Myeloid-associated differentiation marker (Myadm) in Mus musculus (entries 1 to 169 of 338)

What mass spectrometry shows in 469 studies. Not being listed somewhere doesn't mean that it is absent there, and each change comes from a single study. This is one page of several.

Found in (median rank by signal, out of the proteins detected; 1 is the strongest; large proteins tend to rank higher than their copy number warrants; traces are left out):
- hepatoma cells  no. 210 of 8600 (1 study)
- liver-recruited macrophages  no. 200 of 4600 (1 study)
- thoracic aorta  no. 290 of 7900 (1 study)
- aortic root  no. 180 of 2400 (1 study)
- calvarial osteoblasts  no. 310 of 4800 (1 study)
- superior mesenteric artery  no. 240 of 2400 (1 study)
- tenocytes  no. 460 of 6200 (1 study)
- nucleus pulposus  no. 440 of 4300 (1 study)
- peritoneal macrophages  no. 570 of 6800 (1 study)
- lymph node fibroblastic reticular cells  no. 380 of 2800 (1 study)
- intestinal smooth muscle  no. 260 of 960 (1 study)
- Hepa 1-6 cells  no. 690 of 6100 (2 studies, 110 to 1300)
- kidney glomerulus  no. 850 of 8800 (1 study)
- GT1-7 cells  no. 580 of 3700 (1 study)
- dentate gyrus  no. 670 of 4700 (1 study)
- spinal cord macrophages  no. 920 of 8400 (1 study)
- muscle stem cells  no. 850 of 5900 (2 studies, 760 to 940)
- TtT/GF cells  no. 520 of 2000 (1 study)
- left ventricle  no. 830 of 4800 (3 studies, 680 to 1500)
- blood myeloid cells  no. 940 of 6000 (1 study)
- skin  no. 910 of 5500 (2 studies, 640 to 1200)
- cortical astrocytes  no. 1000 of 6500 (1 study)
- embryonic fibroblasts  no. 950 of 5900 (22 studies, middle half 590 to 1600)
- pulmonary artery smooth muscle cells  no. 580 of 2200 (1 study)
- alveolar macrophages  no. 820 of 4000 (1 study)
- stomach  no. 1100 of 7700 (3 studies, 510 to 2200)
- glomerulus  no. 850 of 4200 (5 studies, 420 to 2200)
- induced regulatory T cells  no. 810 of 3800 (1 study)
- lung  no. 1000 of 5700 (18 studies, middle half 770 to 1400)
- mast cells  no. 1100 of 6600 (1 study)
- gonadal white adipocytes  no. 1200 of 7600 (1 study)
- cancer-associated fibroblasts  no. 1000 of 5500 (1 study)
- Pfa1 cells  no. 890 of 4100 (1 study)
- bone marrow-derived dendritic cells  no. 750 of 2900 (2 studies, 250 to 1300)
- mesangial cells  no. 830 of 3500 (1 study)
- small mesenteric artery  no. 470 of 1100 (1 study)
- hepatocellular carcinoma tumor  no. 490 of 1100 (1 study)
- glomerular endothelial cells  no. 940 of 4000 (1 study)
- tibialis anterior muscle  no. 820 of 3000 (1 study)
- CT26 cells  no. 690 of 2100 (1 study)
- mIMCD3 cells  no. 1100 of 5400 (1 study)
- visceral adipose tissue  no. 1200 of 6300 (2 studies, 790 to 1700)
- cardiac outflow tract  no. 1200 of 6200 (1 study)
- right ventricle  no. 1100 of 4800 (2 studies, 660 to 1500)
- cultured microglia  no. 1400 of 7000 (1 study)
- subcutaneous adipose tissue  no. 1300 of 6200 (2 studies, 650 to 1900)
- Neuro-2a cells  no. 1200 of 5200 (4 studies, 900 to 2900)
- AML12 cells  no. 1100 of 4100 (3 studies, 690 to 1600)
- bEnd.3 cells  no. 1200 of 5300 (2 studies, 830 to 1700)
- pancreatic cancer cells  no. 1500 of 7100 (1 study)
- splenic red pulp macrophages  no. 1500 of 6400 (1 study)
- NIH-3T3 cells  no. 1300 of 4900 (7 studies, 870 to 2700)
- heart  no. 1200 of 4200 (25 studies, middle half 980 to 2000)
- pericytes  no. 1300 of 5000 (1 study)
- intestinal villus  no. 620 of 1000 (1 study)
- adipose tissue  no. 1600 of 6500 (1 study)
- intestinal crypt (Paneth cell-enriched)  no. 610 of 1000 (1 study)
- brown adipose tissue  no. 1300 of 4500 (8 studies, middle half 1200 to 1800)
- γδT17 cells  no. 1600 of 6100 (1 study)
- ileum (Mus musculus with Schistosoma mansoni)  no. 660 of 1100 (1 study)
- middle cerebral artery  no. 660 of 1100 (1 study)
- aorta  no. 1300 of 4000 (4 studies, 440 to 1800)
- bone marrow monocytes  no. 1300 of 4100 (1 study)
- intestine  no. 1800 of 7600 (3 studies, 1800 to 1900)
- glomeruli  no. 2100 of 9700 (1 study)
- ileum  no. 1300 of 3600 (2 studies, 600 to 2000)
- sciatic nerve  no. 1700 of 6700 (4 studies, 290 to 2500)
- jejunum  no. 1600 of 5400 (3 studies, 940 to 2300)
- bone marrow-derived macrophages  no. 1400 of 4300 (10 studies, middle half 1200 to 2100)
- ovary  no. 1800 of 6900 (2 studies, 920 to 2600)
- subcutaneous white adipose tissue  no. 1700 of 6100 (3 studies, 970 to 2300)
- gastric epithelial cells  no. 1400 of 4400 (1 study)
- colon  no. 1300 of 3700 (10 studies, middle half 1100 to 2300)
- hippocampal neurons  no. 1900 of 7300 (2 studies, 960 to 2800)
- IMG microglial cells  no. 2000 of 7700 (2 studies, 1600 to 2400)
- immortalized macrophages  no. 1600 of 4900 (1 study)
- small cell lung cancer cells  no. 1700 of 5700 (1 study)
- blastocyst  no. 1400 of 4000 (2 studies, 1200 to 1700)
- pancreatic cancer organoids  no. 1700 of 5100 (1 study)
- proximal colon  no. 1800 of 5900 (1 study)
- spleen  no. 2100 of 7800 (8 studies, middle half 1700 to 2700)
- distal colon  no. 1800 of 6000 (1 study)
- bone marrow-derived macrophages (Mus musculus with Mycobacterium avium)  no. 1100 of 2100 (1 study)
- primary myoblasts  no. 1700 of 5000 (2 studies, 1400 to 2000)
- striatum  no. 1700 of 5200 (6 studies, 1200 to 4300)
- hypothalamus  no. 2000 of 6700 (4 studies, 1200 to 3100)
- J774A.1 cells  no. 1900 of 5900 (1 study)
- epididymal white adipose tissue  no. 2000 of 6200 (3 studies, 1100 to 2800)
- MEF cells  no. 1800 of 5100 (1 study)
- fibroblasts  no. 2000 of 6400 (2 studies, 1400 to 2600)
- left atrium  no. 1800 of 5300 (2 studies, 620 to 3100)
- hippocampus  no. 1700 of 4300 (32 studies, middle half 1400 to 2200)
- iKras PDAC cells  no. 1800 of 5100 (1 study)
- dorsal root ganglion  no. 2400 of 8800 (2 studies, 2400 to 2500)
- right atrium  no. 1900 of 5500 (2 studies, 670 to 3200)
- bone marrow-derived dendritic cells (Mus musculus with Murine coronavirus)  no. 1300 of 2600 (1 study)
- 3T3-L1 adipocytes  no. 1400 of 3000 (1 study)
- podocytes  no. 2000 of 5500 (2 studies, 590 to 3300)
- osteoclasts  no. 1600 of 3400 (1 study)
- monocytic MDSCs  no. 1100 of 1900 (1 study)
- skin fibroblasts  no. 2000 of 5400 (1 study)
- C2C12 cells  no. 2100 of 6100 (2 studies, 650 to 3500)
- synovial fluid cells  no. 1500 of 3100 (1 study)
- granulosa cells  no. 1600 of 3200 (1 study)
- BV-2 cells  no. 2300 of 7100 (2 studies)
- cecal submucosal edema  no. 1300 of 2100 (1 study)
- microglia  no. 2300 of 6500 (6 studies, 1500 to 4800)
- C2C12 myotubes  no. 1700 of 3700 (4 studies, 400 to 2200)
- small intestine  no. 2300 of 6900 (1 study)
- heart left ventricle  no. 1800 of 3900 (4 studies, 750 to 3000)
- bone marrow neutrophils  no. 1800 of 4100 (2 studies, 1300 to 2300)
- gonadal adipose tissue  no. 2300 of 6400 (1 study)
- paw skin  no. 2400 of 6900 (2 studies, 2300 to 2500)
- heart infarct border zone  no. 1600 of 2900 (1 study)
- corpus callosum  no. 2100 of 5100 (2 studies, 1800 to 2300)
- circle of Willis  no. 1900 of 4000 (1 study)
- tail tendon  no. 1400 of 2300 (1 study)
- medial prefrontal cortex  no. 1400 of 2400 (1 study)
- skeletal muscle  no. 1900 of 4200 (6 studies, 780 to 2500)
- back skin dermis  no. 1300 of 1900 (1 study)
- colon epithelial cells  no. 2000 of 4700 (3 studies, 1200 to 3000)
- brain endothelial cells  no. 2100 of 4900 (4 studies, 1800 to 2700)
- kidney  no. 2400 of 6600 (12 studies, middle half 1900 to 3000)
- soleus muscle  no. 2100 of 4900 (4 studies, 1600 to 2900)
- primary neurons  no. 3000 of 9200 (1 study)
- intestinal organoids  no. 2300 of 5300 (2 studies, 1700 to 2900)
- sperm  no. 2100 of 4200 (1 study)
- intestinal epithelial cells  no. 2800 of 7300 (1 study)
- hippocampal graft (Homo sapiens with Mus musculus)  no. 2800 of 7600 (1 study)
- lung tumor  no. 2300 of 5000 (2 studies, 2000 to 2700)
- alveolar type 2 cells  no. 2000 of 3700 (1 study)
- RAW264.7 cells  no. 2400 of 5300 (3 studies, 2300 to 2700)
- MutuDC cells  no. 2700 of 6400 (1 study)
- cortex  no. 2200 of 4200 (1 study)
- Pfa1 embryonic fibroblasts  no. 1800 of 2800 (1 study)
- liver  no. 2600 of 5900 (28 studies, middle half 2200 to 3400)
- cecum  no. 2200 of 4200 (1 study)
- kidney medullary cells  no. 2300 of 4200 (1 study)
- forepaw  no. 2000 of 3500 (1 study)
- embryonic stem cells  no. 2600 of 5300 (15 studies, middle half 1900 to 3000)
- muscle satellite cells  no. 1800 of 2700 (1 study)
- liver endothelial cells  no. 2200 of 4100 (1 study)
- E0771 cells  no. 2800 of 6000 (1 study)
- pancreatic ductal adenocarcinoma xenograft (Homo sapiens with Mus musculus)  no. 1900 of 2800 (1 study)
- preosteoclasts  no. 2700 of 5600 (1 study)
- B16 cells  no. 2700 of 5600 (1 study)
- back skin  no. 2200 of 3600 (1 study)
- cerebellum  no. 3000 of 6900 (3 studies, 1500 to 3300)
- lung neutrophils  no. 2300 of 4000 (2 studies, 2100 to 2500)
- CLU177 cells  no. 2400 of 4100 (1 study)
- cerebral cortex  no. 2900 of 6300 (11 studies, middle half 1700 to 3200)
- LLC cells  no. 2700 of 5500 (1 study)
- neuroblastoma tumor  no. 3400 of 8200 (2 studies, 2600 to 4200)
- MIN6 cells  no. 3500 of 8300 (1 study)
- brain  no. 3000 of 6000 (24 studies, middle half 1900 to 3400)
- thalamus  no. 3600 of 8800 (1 study)
- prefrontal cortex  no. 2900 of 5600 (4 studies, 2500 to 4400)
- bone marrow  no. 3400 of 7600 (2 studies, 2700 to 4100)
- hepatocytes  no. 3300 of 7100 (2 studies, 2300 to 4400)
- colon epithelium (Mus musculus with Citrobacter rodentium)  no. 3200 of 6300 (1 study)
- gastrocnemius muscle  no. 2300 of 3400 (3 studies, 1700 to 3000)
- B16-F10 cells  no. 3600 of 7400 (1 study)
- peritoneal mast cells  no. 2900 of 4700 (1 study)
- reprogrammed hepatocytes  no. 2600 of 3800 (1 study)
- sublingual gland  no. 2600 of 3900 (1 study)
- submandibular gland  no. 2600 of 3900 (1 study)
- pancreas  no. 3600 of 7400 (2 studies, 3100 to 4200)
- blood basophils  no. 2600 of 3700 (1 study)
- nucleus accumbens  no. 3200 of 5400 (1 study)